NDUFB7, NADH dehydrogenase [ubiquinone] 1 beta subcomplex subunit 7 in Macaca fascicularis [G7PZM0]

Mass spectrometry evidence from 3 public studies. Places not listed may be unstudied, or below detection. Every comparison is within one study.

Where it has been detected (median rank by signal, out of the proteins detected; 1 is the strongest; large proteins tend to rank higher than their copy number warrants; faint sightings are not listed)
sperm  rank 900 of 1500 (1 study)
cerebral cortex  rank 1700 of 5300 (1 study)
spinal cord  rank 2000 of 5200 (1 study)

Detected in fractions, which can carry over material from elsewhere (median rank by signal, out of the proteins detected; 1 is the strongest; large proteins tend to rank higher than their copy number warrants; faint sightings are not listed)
cerebral cortex, synaptosomes  rank 910 of 7900 (1 study)